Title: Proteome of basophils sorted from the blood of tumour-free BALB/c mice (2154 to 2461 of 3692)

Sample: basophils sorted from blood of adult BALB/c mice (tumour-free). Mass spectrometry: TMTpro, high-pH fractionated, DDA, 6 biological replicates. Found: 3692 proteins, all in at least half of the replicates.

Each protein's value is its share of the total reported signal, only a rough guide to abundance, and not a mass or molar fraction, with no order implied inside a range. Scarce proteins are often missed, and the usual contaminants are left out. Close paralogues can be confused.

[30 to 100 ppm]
- Abi1 Abl interactor 1 [J3QNK8]
- Acaca Acetyl-CoA carboxylase 1 [Q5SWU9]
- Agk Acylglycerol kinase, mitochondrial [Q9ESW4]
- Ap3s1 AP-3 complex subunit sigma-1 [Q9DCR2]
- Appl1 DCC-interacting protein 13-alpha [Q8K3H0]
- Arf6 ADP-ribosylation factor 6 [P62331]
- Arfgef1 Brefeldin A-inhibited guanine nucleotide-exchange protein 1 [G3X9K3]
- Arl6ip5 PRA1 family protein 3 [Q8R5J9]
- Arl8a ADP-ribosylation factor-like protein 8A [Q8VEH3]
- Arpp19 cAMP-regulated phosphoprotein 19 [P56212]
- Asah1 Acid ceramidase [Q9WV54]
- Ash2l Set1/Ash2 histone methyltransferase complex subunit ASH2 [Q91X20]
- Aspscr1 Tether containing UBX domain for GLUT4 [Q8VBT9]
- Atp6v0a1 V-type proton ATPase 116 kDa subunit a 1 [Q9Z1G4]
- Bin1 Bin1 protein [Q6P1B9]
- Bod1l Biorientation of chromosomes in cell division protein 1-like 1 [E9Q6J5]
- Camk1 Calcium/calmodulin-dependent protein kinase type 1 [Q91YS8]
- Ccnt1 Cyclin-T1 [Q9QWV9]
- Cdk13 Cyclin-dependent kinase 13 [Q69ZA1]
- Cnot2 CCR4-NOT transcription complex subunit 2 [Q8C5L3]
- Comt Catechol O-methyltransferase [O88587]
- Cope Coatomer subunit epsilon [O89079]
- Cops3 COP9 signalosome complex subunit 3 [O88543]
- Ctsl Procathepsin L [P06797]
- Dera Deoxyribose-phosphate aldolase [Q91YP3]
- Diablo Diablo IAP-binding mitochondrial protein [Q9JIQ3]
- Dpp9 Dipeptidyl peptidase 9 [Q8BVG4]
- Dr1 Protein Dr1 [Q91WV0]
- Eef1e1 Eukaryotic translation elongation factor 1 epsilon-1 [Q9D1M4]
- Entpd5 nucleoside diphosphate phosphatase [Q3TQC7]
- Ermp1 Endoplasmic reticulum metallopeptidase 1 [Q3UVK0]
- Exoc8 Exocyst complex component 8 [Q6PGF7]
- Fdps Farnesyl pyrophosphate synthase [Q920E5]
- Fkbp2 Peptidyl-prolyl cis-trans isomerase FKBP2 [P45878]
- Gar1 H/ACA ribonucleoprotein complex subunit 1 [Q9CY66]
- Gatad2b Transcriptional repressor p66-beta [Q8VHR5]
- Gbp7 Guanylate-binding protein 7 [Q91Z40]
- Gnpda1 Glucosamine-6-phosphate deaminase 1 [O88958]
- Got1 Aspartate aminotransferase, cytoplasmic [P05201]
- Gzmb Granzyme B(G,H) [P04187]
- Hmgb3 High mobility group protein B3 [O54879]
- Hrh4 Histamine H4 receptor [Q91ZY2]
- Hsdl1 Inactive hydroxysteroid dehydrogenase-like protein 1 [Q8BTX9]
- Hsdl2 Hydroxysteroid dehydrogenase-like protein 2 [Q2TPA8]
- Ighm Immunoglobulin heavy constant mu [A0A075B6A0]
- Il1rap Interleukin-1 receptor accessory protein [Q61730]
- Ilkap Integrin-linked kinase-associated serine/threonine phosphatase 2C [Q8R0F6]
- IntS13 Integrator complex subunit 13 [Q8QZV7]
- Lrrc8c Volume-regulated anion channel subunit LRRC8C [Q8R502]
- Lzic Protein LZIC [Q8K3C3]
- Map2k1 Dual specificity mitogen-activated protein kinase kinase 1 [P31938]
- Map3k5 Mitogen-activated protein kinase kinase kinase 5 [O35099]
- Mapre2 Microtubule-associated protein RP/EB family member 2 [Q8R001]
- Mat2b Methionine adenosyltransferase 2 subunit beta [Q99LB6]
- Mcts1 Malignant T-cell-amplified sequence 1 [Q9DB27]
- Mdp1 Magnesium-dependent phosphatase 1 [Q9D967]
- Mepce 7SK snRNA methylphosphate capping enzyme [Q8K3A9]
- Mier1 Mesoderm induction early response protein 1 [Q5UAK0]
- Mocs1 Molybdenum cofactor biosynthesis protein 1 [Q5RKZ7]
- Mpc1 Mitochondrial pyruvate carrier [E9Q0V4]
- Mpst 3-mercaptopyruvate sulfurtransferase [Q99J99]
- Mre11 Double-strand break repair protein MRE11 [Q61216]
- Mrpl12 Large ribosomal subunit protein bL12m [Q9DB15]
- Myl9 Myosin regulatory light polypeptide 9 [Q9CQ19]
- Naa50 N-alpha-acetyltransferase 50 [Q6PGB6]
- Nagk N-acetyl-D-glucosamine kinase [Q9D997]
- Nap1l1 Nucleosome assembly protein 1-like 1 [P28656]
- Nsun2 RNA cytosine C(5)-methyltransferase NSUN2 [Q1HFZ0]
- Nudt5 ADP-sugar pyrophosphatase [Q9JKX6]
- Nup62 Nuclear pore glycoprotein p62 [Q63850]
- Oga Protein O-GlcNAcase [Q9EQQ9]
- Otulin Ubiquitin thioesterase otulin [Q3UCV8]
- P2rx4 P2X purinoceptor 4 [Q9JJX6]
- Pabpc4 Polyadenylate-binding protein [Q6PHQ9]
- Palm Paralemmin-1 [Q9Z0P4]
- Papss1 Bifunctional 3'-phosphoadenosine 5'-phosphosulfate synthase 1 [Q60967]
- Pcyox1l Prenylcysteine oxidase 1-like [Q8C7K6]
- Pea15 Astrocytic phosphoprotein PEA-15 [Q62048]
- Pgrmc2 Membrane-associated progesterone receptor component 2 [Q80UU9]
- Phf6 PHD finger protein 6 [Q9D4J7]
- Pigs GPI-anchor transamidase component PIGS [Q6PD26]
- Pik3c3 Phosphatidylinositol 3-kinase catalytic subunit type 3 [Q6PF93]
- Pitpnb Phosphatidylinositol transfer protein beta isoform [Q8JZZ5]
- Pklr Pyruvate kinase [G3X925]
- Pola1 DNA polymerase alpha catalytic subunit [P33609]
- Ppih Peptidyl-prolyl cis-trans isomerase H [Q9D868]
- Ppm1a Protein phosphatase 1A [P49443]
- Ppp1r18 Phostensin [Q8BQ30]
- Pym1 Partner of Y14 and mago [Q8CHP5]
- Q8WUR0 Protein C19orf12 homolog
- Q91V76 Ester hydrolase C11orf54 homolog
- Rab5a Ras-related protein Rab-5A [Q9CQD1]
- Rbm42 RNA-binding protein 42 [Q91V81]
- Rcor1 REST corepressor 1 [Q8CFE3]
- Rsl1d1 Ribosomal L1 domain-containing protein 1 [Q8BVY0]
- RtcA RNA 3'-terminal phosphate cyclase [Q9D7H3]
- Sdf2 Stromal cell derived factor 2 [A0A0R4IZW9]
- Sec23b Protein transport protein Sec23B [Q9D662]
- Sec62 Translocation protein SEC62 [Q8BU14]
- Sephs1 Selenide, water dikinase 1 [Q8BH69]
- Septin8 Septin 8 [B1AQZ0]
- Serpinb5 Serpin B5 [P70124]
- Sh3glb2 Endophilin-B2 [Q8R3V5]
- Sin3a Paired amphipathic helix protein Sin3a [Q60520]
- Slc16a10 Monocarboxylate transporter 10 [Q3U9N9]
- Smarcb1 SWI/SNF-related matrix-associated actin-dependent regulator of chromatin subfamily B member 1 [Q9Z0H3]
- Spag7 Sperm-associated antigen 7 [Q7TNE3]
- Srp19 Signal recognition particle 19 kDa protein [Q9D104]
- Stk38 Serine/threonine-protein kinase 38 [Q91VJ4]
- Stxbp5 Syntaxin-binding protein 5 [Q8K400]
- Synj1 Synaptojanin-1 [D3Z656]
- Tbc1d10b TBC1 domain family member 10B [Q8BHL3]
- Tbcc Tubulin-specific chaperone C [A0A0R4J0M1]
- Tbcd Tubulin-specific chaperone D [Q8BYA0]
- Tec Tyrosine-protein kinase Tec [P24604]
- Thop1 Thimet oligopeptidase [A0A0R4IZY0]
- Timm8a1 Mitochondrial import inner membrane translocase subunit Tim8 A [Q9WVA2]
- Trappc4 Trafficking protein particle complex subunit 4 [Q9ES56]
- Ttll12 Tubulin--tyrosine ligase-like protein 12 [Q3UDE2]
- Upf3b UPF3 regulator of nonsense transcripts homolog B (yeast) [Q3ULL6]
- Vcpip1 Deubiquitinating protein VCPIP1 [A0A0R4J0M9]
- Vps16 Vacuolar protein sorting-associated protein 16 homolog [G3X8X7]
- Vps26a Vacuolar protein sorting-associated protein 26A [P40336]
- Wbp2 WW domain-binding protein 2 [P97765]
- Wdr26 WD repeat-containing protein 26 [A0A494BB75]
- Wdr33 pre-mRNA 3' end processing protein WDR33 [Q8K4P0]
- Zbtb8os Protein archease [Q505B7]

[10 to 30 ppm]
- Acad10 Acyl-CoA dehydrogenase family member 10 [Q8K370]
- Acat3 Acetyl-Coenzyme A acetyltransferase 3 [Q80X81]
- Acot2 Acyl-coenzyme A thioesterase 2, mitochondrial [Q9QYR9]
- Actr1b Beta-centractin [Q8R5C5]
- Adam17 Disintegrin and metalloproteinase domain-containing protein 17 [E9PXU2]
- Aldh1b1 Aldehyde dehydrogenase X, mitochondrial [Q9CZS1]
- Anp32e Acidic leucine-rich nuclear phosphoprotein 32 family member E [P97822]
- Ap1s1 AP-1 complex subunit sigma-1A [P61967]
- Arhgef7 Rho guanine nucleotide exchange factor 7 [Q9ES28]
- Aspa Aspartoacylase [Q8R3P0]
- Atad1 Outer mitochondrial transmembrane helix translocase [Q9D5T0]
- Bcap29 B-cell receptor-associated protein 29 [Q61334]
- Bcl2l13 Bcl-2-like protein 13 [P59017]
- Birc6 Dual E2 ubiquitin-conjugating enzyme/E3 ubiquitin-protein ligase BIRC6 [S4R1L5]
- Bud31 Protein BUD31 homolog [Q6PGH1]
- C5ar1 C5a anaphylatoxin chemotactic receptor 1 [P30993]
- Cab39 Calcium-binding protein 39 [Q06138]
- Casp1 Caspase-1 [P29452]
- Ccz1 Vacuolar fusion protein CCZ1 homolog [Q8C1Y8]
- Cd200r1 Cell surface glycoprotein CD200 receptor 1 [Q9ES57]
- Cdk2 Cyclin-dependent kinase 2 [P97377]
- Cdk5rap3 CDK5 regulatory subunit-associated protein 3 [Q99LM2]
- Cfap418 Cilia- and flagella-associated protein 418 [Q3UJP5]
- Cfp Properdin [P11680]
- Chd1 Chromodomain-helicase-DNA-binding protein 1 [P40201]
- Clip2 CAP-Gly domain-containing linker protein 2 [Q9Z0H8]
- Cln5 Bis(monoacylglycero)phosphate synthase CLN5 [Q3UMW8]
- Cnot3 CCR4-NOT transcription complex subunit 3 [Q8K0V4]
- Commd3 COMM domain-containing protein 3 [Q63829]
- Cpsf3 Cleavage and polyadenylation specificity factor subunit 3 [Q9QXK7]
- Ctdp1 RNA polymerase II subunit A C-terminal domain phosphatase [Q7TSG2]
- Ctps2 CTP synthase 2 [P70303]
- Cwf19l1 CWF19-like protein 1 [Q8CI33]
- Cybb NADPH oxidase 2 [Q61093]
- Cyc1 Cytochrome c1, heme protein, mitochondrial [Q9D0M3]
- Cyfip1 Cytoplasmic FMR1-interacting protein 1 [Q7TMB8]
- Dab2 Disabled 2, mitogen-responsive phosphoprotein [A0A0R4J104]
- Dcaf8 DDB1- and CUL4-associated factor 8 [Q8N7N5]
- Ddi2 Protein DDI1 homolog 2 [A2ADY9]
- Ddt D-dopachrome decarboxylase [O35215]
- Dglucy D-glutamate cyclase, mitochondrial [E9QMK9]
- Dnmt3a DNA (cytosine-5)-methyltransferase 3A [O88508]
- Ebna1bp2 Probable rRNA-processing protein EBP2 [Q9D903]
- Ehbp1l1 EH domain binding protein 1-like 1 [E9QP49]
- Eif4ebp2 Eukaryotic translation initiation factor 4E-binding protein 2 [P70445]
- Eif4enif1 Eukaryotic translation initiation factor 4E transporter [Q9EST3]
- Emc10 ER membrane protein complex subunit 10 [A0A0X1KG67]
- Emc8 ER membrane protein complex subunit 8 [O70378]
- Enah Protein enabled homolog [E9QLZ9]
- Erbin Erbin [B7ZNX6]
- Faah Fatty-acid amide hydrolase 1 [O08914]
- Fgfr1op2 FGFR1 oncogene partner 2 homolog [Q9CRA9]
- Fhl1 Four and a half LIM domains protein 1 [A2AEY2]
- Fhod1 FH1/FH2 domain-containing protein 1 [Q6P9Q4]
- Fmr1 Fragile X messenger ribonucleoprotein 1 [P35922]
- Foxk1 Forkhead box protein K1 [P42128]
- Fuca1 Tissue alpha-L-fucosidase [Q99LJ1]
- Fundc2 FUN14 domain-containing protein 2 [Q9D6K8]
- Fxr2 FMR1 autosomal homolog 2 [A0A991EKZ2]
- Gabpb1 GA-binding protein subunit beta-1 [Q00420]
- Gltp Glycolipid transfer protein [Q9JL62]
- Gm21992 RNA-binding protein 14 [F7BGR7]
- Gmds GDP-mannose 4,6 dehydratase [Q8K0C9]
- Gmfb Glia maturation factor beta [A0A2I3BPS1]
- Gpsm3 G-protein-signaling modulator 3 [Q3U1Z5]
- Gripap1 GRIP1 associated protein 1 [A2AEW8]
- Gtpbp1 GTP-binding protein 1 [O08582]
- Guk1 Guanylate kinase [E9Q7K1]
- Hibadh 3-hydroxyisobutyrate dehydrogenase, mitochondrial [Q99L13]
- Hmg20a High mobility group protein 20A [Q9DC33]
- Ints3 Integrator complex subunit 3 [Q7TPD0]
- Ints4 Integrator complex subunit 4 [Q8CIM8]
- Iscu Iron-sulfur cluster assembly enzyme ISCU [Q9D7P6]
- Isy1 Pre-mRNA-splicing factor ISY1 homolog [Q69ZQ2]
- Itm2b Integral membrane protein 2B [O89051]
- Jak2 Tyrosine-protein kinase JAK2 [Q62120]
- Kif3b Kinesin-like protein KIF3B [Q61771]
- Kng1 Kininogen-1 [O08677]
- Kpna1 Importin subunit alpha-5 [Q60960]
- Ktn1 Kinectin 1 [F8VQC7]
- Lactb Serine beta-lactamase-like protein LACTB, mitochondrial [Q9EP89]
- Lemd3 Inner nuclear membrane protein Man1 [D3YU56]
- Lig1 DNA ligase 1 [P37913]
- Lipa Lysosomal acid lipase/cholesteryl ester hydrolase [Q9Z0M5]
- Madd MAP kinase-activating death domain protein [A2AGQ4]
- Map1s Microtubule-associated protein 1S [Q8C052]
- Map2k2 Dual specificity mitogen-activated protein kinase kinase 2 [Q63932]
- Mfsd10 Major facilitator superfamily domain-containing protein 10 [Q9D2V8]
- Mideas Mitotic deacetylase associated SANT domain protein [E9Q2I4]
- Mob2 MOB kinase activator 2 [A0A1B0GR18]
- Mrc1 Macrophage mannose receptor 1 [Q61830]
- Mta3 Metastasis-associated protein MTA3 [Q3UII8]
- Myo5a Unconventional myosin-Va [D3Z4J3]
- Nadk2 NAD kinase 2, mitochondrial [Q8C5H8]
- Ncapg Non-SMC condensin I complex, subunit G [E9PWG6]
- Ndufa13 NADH dehydrogenase [ubiquinone] 1 alpha subcomplex subunit 13 [Q9ERS2]
- Ndufb3 NADH dehydrogenase [ubiquinone] 1 beta subcomplex subunit 3 [Q9CQZ6]
- Ndufb5 NADH dehydrogenase [ubiquinone] 1 beta subcomplex subunit 5, mitochondrial [Q9CQH3]
- Nfu1 NFU1 iron-sulfur cluster scaffold homolog, mitochondrial [A0A0N4SUH8]
- Niban2 Protein Niban 2 [Q8R1F1]
- Nipsnap3b Protein NipSnap homolog 3B [Q9CQE1]
- Npepl1 Probable aminopeptidase NPEPL1 [Q6NSR8]
- Nudt7 Peroxisomal coenzyme A diphosphatase NUDT7 [Q99P30]
- Nup107 Nuclear pore complex protein Nup107 [Q8BH74]
- Nup35 Nucleoporin NUP35 [Q8R4R6]
- Nup37 Nucleoporin Nup37 [Q9CWU9]
- Nup58 Nucleoporin p58/p45 [Q8R332]
- Osbpl3 Oxysterol-binding protein [D3YTT6]
- Osgep N(6)-L-threonylcarbamoyladenine synthase [A0A0R4J1Y3]
- Pacs1 Phosphofurin acidic cluster sorting protein 1 [Q8K212]
- Padi2 Protein-arginine deiminase type-2 [Q08642]
- Pafah1b3 Platelet-activating factor acetylhydrolase IB subunit alpha1 [Q61205]
- Paxbp1 PAX3- and PAX7-binding protein 1 [P58501]
- Pfkfb3 6-phosphofructo-2-kinase/fructose-2, 6-biphosphatase 3 splice variant 4 [Q3U3S6]
- Pip4k2c Phosphatidylinositol 5-phosphate 4-kinase type-2 gamma [Q91XU3]
- Pitpnc1 Cytoplasmic phosphatidylinositol transfer protein 1 [Q8K4R4]
- Pkp3 Plakophilin-3 [Q9QY23]
- Pla2g15 Lysosomal phospholipase A and acyltransferase [Q8VEB4]
- Ppil2 RING-type E3 ubiquitin-protein ligase PPIL2 [Q9D787]
- Ppil4 Peptidyl-prolyl cis-trans isomerase-like 4 [Q9CXG3]
- Ppp4r2 Protein phosphatase 4, regulatory subunit 2 [A0AA74KSS9]
- Prg2 Bone marrow proteoglycan [Q61878]
- Prkcq Protein kinase C theta type [Q02111]
- Prp4k Serine/threonine-protein kinase PRP4 homolog [Q61136]
- Prpsap2 Phosphoribosyl pyrophosphate synthase-associated protein 2 [Q8R574]
- Psmb9 Proteasome subunit beta [A0A0R4J256]
- Psmd10 26S proteasome non-ATPase regulatory subunit 10 [Q9Z2X2]
- Psmg1 Proteasome assembly chaperone 1 [Q9JK23]
- Ptgr3 Prostaglandin reductase-3 [Q8BGC4]
- Ptgs1 Prostaglandin G/H synthase 1 [P22437]
- Ptpn2 Tyrosine-protein phosphatase non-receptor type 2 [Q06180]
- Rab31 RAB31, member RAS oncogene family [Q3TXV4]
- Rab32 Ras-related protein Rab-32 [Q9CZE3]
- Rabep2 Rab GTPase-binding effector protein 2 [Q91WG2]
- Rap1gap2 RAP1 GTPase activating protein 2 [A0A571BED8]
- Rnaseh2a Ribonuclease H2 subunit A [Q9CWY8]
- Rplp1 Large ribosomal subunit protein P1 [P47955]
- Rragb Ras-related GTP-binding protein B [Q6NTA4]
- Rufy1 RUN and FYVE domain-containing protein 1 [Q8BIJ7]
- Scly Selenocysteine lyase [A0A0R4J069]
- Sec23ip SEC23-interacting protein [G3X928]
- Senp7 Sentrin-specific protease 7 [Q8BUH8]
- Septin6 Septin-6 [Q9R1T4]
- Setd3 Actin-histidine N-methyltransferase [Q91WC0]
- Skic3 Superkiller complex protein 3 [F8VPK0]
- Skic8 Superkiller complex protein 8 [Q9ERF3]
- Slc12a6 Solute carrier family 12 member 6 [Q924N4]
- Slmap Sarcolemmal membrane-associated protein [Q3URD3]
- Smndc1 Survival of motor neuron-related-splicing factor 30 [Q8BGT7]
- Snrpg Small nuclear ribonucleoprotein G [P62309]
- Stk17b Serine/threonine-protein kinase 17B [Q8BG48]
- Stub1 E3 ubiquitin-protein ligase CHIP [Q9WUD1]
- Sun1 SUN domain-containing protein 1 [Q9D666]
- Tbc1d5 TBC1 domain family member 5 [A0A286YDB3]
- Tgfb1 Transforming growth factor beta-1 proprotein [P04202]
- Thoc3 THO complex subunit 3 [Q8VE80]
- Timm50 Mitochondrial import inner membrane translocase subunit TIM50 [Q9D880]
- Tkfc Triokinase/FMN cyclase [Q8VC30]
- Tm9sf4 Transmembrane 9 superfamily member 4 [Q8BH24]
- Tmed4 Transmembrane emp24 domain-containing protein 4 [Q8R1V4]
- Tomm34 Mitochondrial import receptor subunit TOM34 [Q9CYG7]
- Tp53bp1 TP53-binding protein 1 [P70399]
- Tpd52 Tumor protein D52 [F8WHQ1]
- Trappc6b Trafficking protein particle complex subunit 6B [Q9D289]
- Trim29 Tripartite motif-containing protein 29 [Q8R2Q0]
- Txnrd2 thioredoxin-disulfide reductase [A0A0M3HEQ0]
- Uap1 UDP-N-acetylhexosamine pyrophosphorylase [Q3UHZ7]
- Ube3a Ubiquitin-protein ligase E3A [O08759]
- Ubl5 Ubiquitin-like protein 5 [E0CZB3]
- Usp24 Ubiquitin carboxyl-terminal hydrolase 24 [A0AAG1F6P4]
- Usp25 Ubiquitin carboxyl-terminal hydrolase 25 [A0A5F8MPP4]
- Virma Vir like m6A methyltransferase associated [E9PZY8]
- Vkorc1 Vitamin K epoxide reductase complex subunit 1 [Q9CRC0]
- Vps33a Vacuolar protein sorting-associated protein 33A [Q9D2N9]
- Vps4a Vacuolar protein sorting-associated protein 4A [Q8VEJ9]
- Washc1 WASH complex subunit 1 [Q8VDD8]
- Wdfy1 WD repeat and FYVE domain-containing protein 1 [E9Q4P1]
- Wdr18 WD repeat-containing protein 18 [Q4VBE8]
- Ylpm1 YLP motif-containing protein 1 [D3YWX2]
- Znf48 Zinc finger protein 48 [Q3US17]
- Zpr1 Zinc finger protein ZPR1 [Q62384]